Ribosomal protein (RPL10A), Felis catus [M3WHU6]

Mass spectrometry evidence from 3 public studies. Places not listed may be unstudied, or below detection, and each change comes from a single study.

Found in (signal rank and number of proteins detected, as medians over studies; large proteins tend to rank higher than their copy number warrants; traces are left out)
- oocytes  no. 410 of 3200 (1 study)
- renal medulla  no. 610 of 2400 (1 study)
- renal cortex  no. 660 of 2600 (1 study)
- connective tissue  no. 810 of 1800 (1 study)
- skeletal muscle  no. 980 of 2100 (1 study)